## Zfp638 Zinc finger protein 638 in Mus musculus

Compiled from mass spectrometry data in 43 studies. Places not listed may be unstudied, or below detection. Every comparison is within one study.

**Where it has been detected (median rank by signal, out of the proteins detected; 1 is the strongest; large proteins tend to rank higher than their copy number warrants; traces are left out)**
MH22a cells: #220 of 6300 (1 study)
B cells: #460 of 7500 (1 study)
B16 cells: #420 of 5600 (1 study)
LLC cells: #930 of 5500 (1 study)
NSC-34 cells: #1100 of 6300 (1 study)
Th2 cells: #1300 of 7100 (1 study)
hepatoma cells: #1500 of 8600 (1 study)
N9 microglia: #1300 of 6300 (1 study)
anterior presomitic mesoderm: #1500 of 7500 (1 study)
posterior presomitic mesoderm: #1600 of 7400 (1 study)
fibroblasts: #1800 of 7900 (1 study)
somites: #1800 of 7500 (1 study)
pluripotent stem cells: #1900 of 7000 (1 study)
cortical astrocytes: #1800 of 6500 (1 study)
thalamus: #2200 of 8800 (1 study)
blood basophils: #1500 of 3700 (1 study)
bone marrow inflammatory monocytes: #2300 of 6700 (1 study)
lineage-negative bone marrow cells: #1800 of 4000 (1 study)
astrocytes: #2300 of 6100 (1 study)
mast cells: #2600 of 6600 (1 study)
pancreatic epithelial cells: #2500 of 5400 (1 study)
intestine: #2200 of 4500 (1 study)
IMG microglial cells: #3100 of 7700 (2 studies, 1300 to 5000)
mini-oocytes: #2900 of 6000 (1 study)
AML12 cells: #2400 of 4100 (1 study)
hippocampus: #3200 of 7000 (6 studies, 570 to 4700)
brain endothelial cells: #2100 of 3100 (1 study)
heart: #3000 of 5200 (2 studies, 2100 to 3800)
alveolar type 2 cells: #2500 of 3700 (1 study)
C2C12 cells: #3500 of 7200 (1 study)
cerebellum: #3400 of 6000 (1 study)
pancreatic cancer cells: #3800 of 7100 (1 study)
left atrium: #3700 of 5500 (1 study)
right atrium: #3800 of 5500 (1 study)
cerebral cortex: #4300 of 7100 (2 studies, 4200 to 4500)
colon: #4800 of 7500 (1 study)
striatum: #5000 of 7800 (1 study)
thoracic aorta: #5200 of 7900 (1 study)

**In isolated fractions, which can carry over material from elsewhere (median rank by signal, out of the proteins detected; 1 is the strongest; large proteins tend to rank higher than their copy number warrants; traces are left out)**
forebrain excitatory neurons, nucleus: #41 of 2100 (1 study)
pluripotent stem cells, chromatin: #490 of 5600 (1 study)
embryonic stem cells, chromatin: #680 of 7900 (1 study)
liver, nuclear extract: #970 of 6500 (1 study)
kidney, nuclear extract: #1300 of 7200 (1 study)
C2C12 cells, nucleus: #1400 of 5800 (1 study)
lung, nuclear extract: #1900 of 7400 (1 study)

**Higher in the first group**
intestinal epithelial cells isolated from the colon of mice; wild-type Citrobacter rodentium infection vs uninfected: 1.4x (n=2)
oocyte-like cells (mini-oocytes) induced in culture from mouse embryonic stem cells vs fully grown oocytes collected from ovaries of mice; 4F mini-oocytes (day 21) vs in vivo fully grown oocytes: 1.9x (n=3)

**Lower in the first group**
oocytes isolated from mouse ovaries; postnatal day 5 vs day 2: 2.2x (n=6)

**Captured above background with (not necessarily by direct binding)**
anti-FLAG pull-downs from nuclear extracts of mouse embryonic stem cells; Flag-SUZ12-L pull-down vs untagged Suz12 knockout: 7.4x (n=3)

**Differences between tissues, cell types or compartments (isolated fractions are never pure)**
Mus musculus nuclear extract; lung vs liver, ZT7: 3.6x lower (n=3)